Title: Homo sapiens MRPS33 (Small ribosomal subunit protein mS33) [Q9Y291] (entries 1 to 220 of 441)

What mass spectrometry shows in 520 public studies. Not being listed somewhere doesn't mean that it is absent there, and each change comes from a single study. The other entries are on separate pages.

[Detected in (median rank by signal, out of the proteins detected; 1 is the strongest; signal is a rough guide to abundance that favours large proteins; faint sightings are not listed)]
* VL-17A cells  rank 830 of 6100 (1 study)
* QBI-293 cells  rank 960 of 7000 (1 study)
* BLM cells  rank 1100 of 7700 (1 study)
* IMR-90 cells  rank 1400 of 7500 (1 study)
* SK-MEL-147 cells  rank 1500 of 8000 (1 study)
* HT-29 cells  rank 1600 of 8300 (4 studies, 440 to 2900)
* EBC-1 cells  rank 1500 of 7100 (1 study)
* A431 cells  rank 1500 of 6200 (2 studies, 1300 to 1600)
* NCI-H1975 cells  rank 1800 of 7900 (1 study)
* prostate tumor orthograft (Homo sapiens with Mus musculus)  rank 1200 of 3000 (1 study)
* OV231 cells  rank 1900 of 7200 (1 study)
* NCI-H23 cells  rank 1900 of 6100 (2 studies, 1500 to 2300)
* skin organoid epidermis  rank 2000 of 7100 (1 study)
* interventricular septum  rank 1800 of 5400 (1 study)
* AML cells  rank 1900 of 6200 (2 studies, 1100 to 2800)
* anterior lens capsule  rank 1800 of 5500 (1 study)
* SW480 cells  rank 2300 of 8500 (3 studies, 1900 to 2800)
* rectal cancer  rank 1600 of 4000 (1 study)
* SK-N-BE(2)-C cells  rank 1700 of 4700 (1 study)
* induced hepatocytes  rank 1900 of 5900 (1 study)
* PEO1 cells  rank 2100 of 6300 (1 study)
* SK-BR-3 cells  rank 1900 of 5600 (1 study)
* T-REx-293 cells  rank 2500 of 8900 (1 study)
* NCI-H660 cells  rank 2500 of 9500 (1 study)
* MD55A3 cells  rank 2300 of 7700 (1 study)
* Huh7 cells (Homo sapiens with Severe acute respiratory syndrome coronavirus 2)  rank 2300 of 7600 (1 study)
* prostate cancer cells  rank 2600 of 9600 (1 study)
* iPSC-derived dopaminergic neurons  rank 2500 of 8800 (1 study)
* microglia  rank 2300 of 7200 (1 study)
* Huh7 cells  rank 2300 of 7400 (7 studies, 2000 to 4700)
* intestine  rank 1400 of 2600 (1 study)
* heart left ventricle  rank 2300 of 6800 (2 studies, 1800 to 2700)
* LNCaP cells  rank 2200 of 6400 (4 studies, 1900 to 2700)
* 293T cells (Homo sapiens with Severe acute respiratory syndrome coronavirus 2)  rank 2400 of 7600 (1 study)
* KM12 cells  rank 2100 of 5500 (2 studies, 1400 to 2700)
* 293T cells  rank 2400 of 7600 (1 study)
* low-grade serous ovarian carcinoma cell lines  rank 2100 of 5500 (1 study)
* HEK293 Flp-In cells  rank 2600 of 8400 (1 study)
* limbal epithelial stem cells  rank 1800 of 4100 (1 study)
* MEG-01 cells  rank 2400 of 7300 (2 studies, 2100 to 2700)
* kidney endothelial cells  rank 2600 of 8500 (1 study)
* H441 cells  rank 2500 of 7700 (2 studies, 2200 to 2800)
* soleus muscle  rank 1700 of 3600 (1 study)
* QH cells  rank 1700 of 3500 (1 study)
* brain endothelial cells  rank 2700 of 8500 (1 study)
* astrocytes (Homo sapiens with Human immunodeficiency virus 1 with Severe acute respiratory syndrome coronavirus 2)  rank 2200 of 5600 (1 study)
* NCI-H2030 cells  rank 2300 of 6200 (1 study)
* HepG2 cells  rank 2400 of 7000 (16 studies, middle half 2100 to 2800)
* Ramos cells  rank 2400 of 6600 (3 studies, 1800 to 3200)
* Flp-In T-REx 293 cells  rank 2700 of 8300 (1 study)
* bone marrow plasma cells  rank 2100 of 4900 (2 studies, 1100 to 3000)
* left atrium  rank 2200 of 5300 (1 study)
* skin tumor  rank 2400 of 6500 (1 study)
* lung endothelial cells  rank 2800 of 8500 (1 study)
* C3A cells  rank 1800 of 3400 (1 study)
* heart  rank 2000 of 4300 (2 studies, 1100 to 2900)
* aortic endothelial cells  rank 2800 of 8600 (1 study)
* myocardium  rank 1600 of 2800 (1 study)
* iPSC-derived cardiomyocytes  rank 2400 of 6200 (5 studies, 1100 to 3900)
* endothelial colony forming cells  rank 2800 of 8300 (1 study)
* PC-3 cells  rank 2700 of 7500 (5 studies, 1700 to 4500)
* BT-20 cells  rank 2400 of 6000 (2 studies, 1100 to 3700)
* right atrium  rank 2300 of 5200 (2 studies, 2200 to 2300)
* embryonic stem cells  rank 2600 of 7100 (6 studies, 1800 to 4000)
* liver endothelial cells  rank 2900 of 8400 (1 study)
* astrocytes (Homo sapiens with Severe acute respiratory syndrome coronavirus 2)  rank 2300 of 5600 (1 study)
* Merkel cell carcinoma xenograft tumor (Homo sapiens with Mus musculus)  rank 3200 of 11000 (1 study)
* Panc-1 cells  rank 2800 of 7800 (3 studies, 1700 to 4200)
* H1299 cells  rank 2700 of 7300 (3 studies, 1500 to 2900)
* iPSC-derived midbrain dopaminergic neurons  rank 2600 of 6800 (2 studies, 1600 to 3500)
* KURAMOCHI cells  rank 2200 of 5100 (1 study)
* skeletal muscle  rank 2100 of 4400 (2 studies, 1900 to 2300)
* LP-1 cells  rank 2900 of 8100 (1 study)
* pericytes (Homo sapiens with Severe acute respiratory syndrome coronavirus 2)  rank 2600 of 6500 (1 study)
* BT-474 cells  rank 2500 of 6100 (3 studies, 2000 to 3200)
* astrocytes  rank 2400 of 5600 (1 study)
* T-ALL cells  rank 2800 of 7500 (1 study)
* 22Rv1 cells  rank 2400 of 5600 (6 studies, 1700 to 3400)
* N/TERT-1 keratinocytes  rank 2700 of 6900 (1 study)
* cultured breast cell line  rank 2700 of 6900 (1 study)
* Jurkat cells  rank 2700 of 6500 (11 studies, middle half 1900 to 4100)
* RPMI-8226 cells  rank 2600 of 6200 (2 studies, 2500 to 2700)
* dermal microvascular endothelial cells  rank 2700 of 6700 (2 studies, 1900 to 3600)
* SK-MEL-2 cells  rank 2700 of 6600 (1 study)
* OCI-AML2 cells  rank 2200 of 4400 (1 study)
* iPSC-derived macrophages  rank 2800 of 7200 (2 studies, 2600 to 3100)
* HSC-6 cells  rank 1900 of 3200 (1 study)
* HMy2.C1R cells  rank 2900 of 7700 (1 study)
* JHOC-5 cells  rank 2800 of 6900 (2 studies, 2200 to 3300)
* SW620 cells  rank 2700 of 6500 (1 study)
* MCF-7 cells  rank 2700 of 6400 (15 studies, middle half 2100 to 3400)
* pericytes (Homo sapiens with Human immunodeficiency virus 1 with Severe acute respiratory syndrome coronavirus 2)  rank 2700 of 6500 (1 study)
* colon goblet cells  rank 2800 of 6800 (1 study)
* lymphoma cell lines  rank 3200 of 9100 (1 study)
* valve interstitial cells  rank 3000 of 7600 (1 study)
* cardiac endothelial cells  rank 3100 of 8400 (1 study)
* CD8+ CAR-T cells  rank 2700 of 6400 (1 study)
* THP-1 macrophages  rank 2500 of 5500 (3 studies, 2400 to 3300)
* fibroblasts  rank 2900 of 7300 (3 studies, 2200 to 5100)
* neutrophils  rank 1700 of 2500 (1 study)
* HEK293 cells  rank 2900 of 7100 (24 studies, middle half 2300 to 3400)
* SW1463 cells  rank 3200 of 8600 (1 study)
* DAOY cells  rank 2900 of 7000 (1 study)
* HaCaT cells  rank 3200 of 8400 (3 studies, 2100 to 4400)
* U2OS cells  rank 3000 of 7500 (8 studies, middle half 2600 to 3900)
* blood outgrowth endothelial cells  rank 3200 of 8300 (1 study)
* lung adenocarcinoma cells  rank 3000 of 7100 (2 studies, 1600 to 4300)
* pancreatic cancer cells  rank 2800 of 6300 (1 study)
* BxPC-3 cells  rank 2100 of 3400 (2 studies)
* colorectal tumor  rank 3600 of 10000 (1 study)
* A375R cells  rank 2700 of 5600 (1 study)
* keratinocytes  rank 2300 of 4000 (3 studies, 1700 to 2600)
* jejunal mucosa  rank 2900 of 6400 (1 study)
* mobilized peripheral blood CD34+ cells  rank 3300 of 8300 (1 study)
* MCF10A cells  rank 3100 of 7200 (5 studies, 1300 to 3300)
* HUVEC  rank 3200 of 7500 (4 studies, 2300 to 3400)
* T47D cells  rank 2800 of 5700 (4 studies, 1200 to 3100)
* skin fibroblasts  rank 2800 of 5700 (3 studies, 2200 to 2900)
* BE(2)-C cells  rank 3200 of 7400 (1 study)
* IGROV1 cells  rank 2600 of 5200 (1 study)
* pancreas  rank 2700 of 5400 (2 studies, 2000 to 3400)
* kidney  rank 2400 of 4200 (2 studies, 2200 to 2600)
* left ventricle  rank 2600 of 5000 (5 studies, 2000 to 3700)
* iPSC-derived microglia  rank 3000 of 6700 (2 studies, 2400 to 3600)
* intestinal organoid monolayers (Homo sapiens with microbial community)  rank 2900 of 6300 (1 study)
* THP-1 cells  rank 2900 of 6200 (4 studies, 1300 to 4100)
* RPE1 cells  rank 2400 of 4200 (2 studies, 1800 to 3100)
* CaOV3 cells  rank 2600 of 5000 (1 study)
* HT-1080 cells  rank 3400 of 8200 (3 studies, 2000 to 4000)
* pericytes  rank 3000 of 6500 (1 study)
* hepatocyte-like cells  rank 2100 of 3300 (1 study)
* HAP1 cells  rank 3300 of 7600 (5 studies, 2700 to 3900)
* KM12L4a cells  rank 2800 of 5600 (1 study)
* induced neurons  rank 3500 of 8700 (2 studies, 2900 to 4100)
* thoracic aorta  rank 3100 of 6800 (1 study)
* AMO-1 cells  rank 2400 of 3900 (2 studies, 1500 to 3300)
* jejunal enteroids  rank 3100 of 6700 (1 study)
* HCT-15 cells  rank 3000 of 5900 (2 studies, 2600 to 3300)
* cardiac microtissue  rank 2200 of 3300 (1 study)
* MV4-11 cells  rank 3500 of 8100 (2 studies, 3000 to 3900)
* SUM159PT cells  rank 2900 of 5500 (3 studies, 1800 to 3600)
* Huh7 cells (Homo sapiens with MERS coronavirus)  rank 3200 of 6900 (1 study)
* ChiPS4 cells  rank 2400 of 3900 (1 study)
* SCC-25 cells  rank 2200 of 3300 (1 study)
* KYSE-270 cells  rank 3500 of 8300 (1 study)
* trophectoderm-like cells  rank 3600 of 8600 (1 study)
* HL-60 cells  rank 2900 of 5500 (2 studies, 2200 to 3600)
* myotubes  rank 2700 of 4800 (1 study)
* MEL202 R625G-DEG cells  rank 3500 of 7900 (1 study)
* melanoma  rank 2700 of 4800 (1 study)
* iPSC-derived neurons  rank 3200 of 6900 (5 studies, 2600 to 4500)
* NB1 cells  rank 3600 of 8300 (2 studies, 3500 to 3600)
* OVCAR-3 cells  rank 3600 of 8700 (2 studies, 3300 to 3900)
* MCF7 and T47D cells  rank 3400 of 7400 (1 study)
* iPSC-derived astrocytes  rank 3200 of 6800 (3 studies, 1800 to 3400)
* Caco-2 cells (Homo sapiens with Severe acute respiratory syndrome coronavirus 2)  rank 2600 of 4500 (1 study)
* CuFi-5 cells  rank 2400 of 3700 (1 study)
* peripheral blood mononuclear cells  rank 3200 of 6600 (1 study)
* neural progenitor cells  rank 3400 of 7500 (2 studies)
* MDA-MB-231-LM2 cells  rank 3000 of 5600 (1 study)
* diffuse intrinsic pontine glioma cells  rank 2300 of 3300 (1 study)
* HCT116 cells  rank 3200 of 6300 (17 studies, middle half 2500 to 3800)
* SH-SY5Y cells  rank 3500 of 7500 (10 studies, middle half 3200 to 3900)
* hepatic progenitor cells  rank 2300 of 3400 (1 study)
* K562 cells  rank 3200 of 6200 (13 studies, middle half 2700 to 3700)
* HEK293T cells  rank 3100 of 6000 (24 studies, middle half 2600 to 3400)
* teratoma  rank 2300 of 3400 (1 study)
* SK-MEL-239 cells  rank 2700 of 4700 (1 study)
* RH36 cells  rank 2600 of 4300 (1 study)
* enteroids  rank 3200 of 6300 (1 study)
* pancreatic islets  rank 3400 of 6900 (1 study)
* VCaP cells  rank 3400 of 7100 (1 study)
* OPM-2 cells  rank 3700 of 8100 (1 study)
* dermal fibroblasts  rank 3300 of 6400 (3 studies, 2800 to 4800)
* A549-ACE2 cells (Homo sapiens with Severe acute respiratory syndrome-related coronavirus)  rank 3100 of 5700 (1 study)
* A549-ACE2 cells (Homo sapiens with Severe acute respiratory syndrome coronavirus 2)  rank 3100 of 5700 (1 study)
* leukemic stem/progenitor cells  rank 3600 of 7800 (1 study)
* LS180 cells  rank 4300 of 11000 (1 study)
* Flp-In 293 cells  rank 3600 of 7700 (1 study)
* hepatocytes  rank 2900 of 5100 (3 studies, 2700 to 3200)
* MDA-MB-231 cells  rank 3200 of 5900 (12 studies, middle half 2800 to 3400)
* glioma stem cells  rank 3800 of 8500 (2 studies, 2900 to 4700)
* CD4+ CAR-T cells  rank 2900 of 5100 (1 study)
* PNT1A cells  rank 3000 of 5300 (1 study)
* colorectal cancer organoids  rank 3300 of 6300 (2 studies, 3200 to 3400)
* A549 cells  rank 3500 of 7300 (18 studies, middle half 2900 to 3900)
* medulloblastoma  rank 3800 of 8200 (1 study)
* A549 cells (Homo sapiens with Influenza A virus)  rank 3900 of 8600 (3 studies, 2900 to 4500)
* pluripotent stem cells  rank 3200 of 5600 (1 study)
* medulloblastoma tumor  rank 3800 of 8300 (1 study)
* Calu-3 cells (Homo sapiens with Severe acute respiratory syndrome coronavirus 2)  rank 3700 of 7500 (2 studies, 3000 to 4400)
* induced pluripotent stem cells  rank 3800 of 7900 (12 studies, middle half 2800 to 4400)
* OKF6/TERT1 cells  rank 2700 of 4100 (1 study)
* nasal mucosa  rank 2700 of 4000 (1 study)
* JeKo-1 cells  rank 3200 of 5500 (1 study)
* exocrine pancreas  rank 3300 of 5800 (2 studies, 2800 to 3700)
* colon organoids  rank 3700 of 7500 (1 study)
* A375 cells  rank 3400 of 6200 (9 studies, middle half 2700 to 3600)
* liver  rank 3300 of 5900 (2 studies, 2600 to 4100)
* TEX cells  rank 3600 of 6800 (1 study)
* iPSC-derived endothelial cells  rank 3600 of 6700 (1 study)
* GP2d cells  rank 3600 of 6700 (1 study)
* lung microvascular endothelial cells  rank 2900 of 4600 (1 study)
* OVSAHO cells  rank 3100 of 5000 (1 study)
* DLD-1 cells  rank 4200 of 9300 (2 studies, 3400 to 5000)
* umbilical vein endothelial cells  rank 3400 of 6200 (2 studies, 3300 to 3600)
* U937 cells  rank 2900 of 4400 (1 study)
* MM.1S cells  rank 3700 of 7000 (3 studies, 1400 to 5600)
* hepatic stellate cells  rank 3500 of 6400 (1 study)
* monocyte-derived macrophages  rank 3500 of 6300 (2 studies, 3200 to 3800)
* A549 cells (Homo sapiens with Severe acute respiratory syndrome coronavirus 2)  rank 3000 of 4500 (3 studies, 2000 to 4800)
* oral squamous cell carcinoma  rank 3000 of 4600 (1 study)
* HFFF-TERT fibroblasts  rank 3400 of 5700 (1 study)
* T24 cells  rank 3900 of 7700 (2 studies, 3800 to 4000)
* SU.86.86 cells  rank 4000 of 7900 (1 study)
* bronchial epithelial cells  rank 3300 of 5500 (1 study)
* H460 cells  rank 3600 of 6500 (1 study)
* Capan-2 cells  rank 3100 of 4900 (1 study)
* CD4+ T cells  rank 3900 of 7700 (2 studies, 2800 to 5000)
* Caco-2 cells  rank 3100 of 4900 (2 studies, 2700 to 3600)